## Mus musculus Sodium/iodide cotransporter (Slc5a5)

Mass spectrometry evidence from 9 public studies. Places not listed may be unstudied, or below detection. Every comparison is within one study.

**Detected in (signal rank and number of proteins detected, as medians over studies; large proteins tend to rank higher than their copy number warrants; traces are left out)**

• circle of Willis	rank 1200 of 4000 (1 study)
• gastric epithelial cells	rank 2100 of 4400 (1 study)
• stomach	rank 3000 of 7700 (3 studies, 2900 to 4900)
• brain endothelial cells	rank 2600 of 5500 (3 studies, 2200 to 3800)
• LM3 cells	rank 3300 of 5800 (1 study)